MYCL – Protein L-Myc, Homo sapiens [P12524]

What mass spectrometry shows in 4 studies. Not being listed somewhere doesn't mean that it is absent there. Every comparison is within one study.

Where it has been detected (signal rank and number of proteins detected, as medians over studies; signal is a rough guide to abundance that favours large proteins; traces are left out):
- adrenal gland | rank 140 of 6300 (1 study)
- Merkel cell carcinoma xenograft tumor (Homo sapiens with Mus musculus) | rank 6300 of 11000 (1 study)

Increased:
- human ASC/TERT1 adipose-derived mesenchymal stem cells carrying an empty vector; osteogenic induction for 14 days vs growth medium (day 0), mock control cells: quantified only in mock day 14 (n=3)

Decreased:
- human NCI-H510 small cell lung cancer cells with doxycycline-inducible ONECUT2; ONECUT2 induction with doxycycline vs uninduced: 1.9-fold (n=4)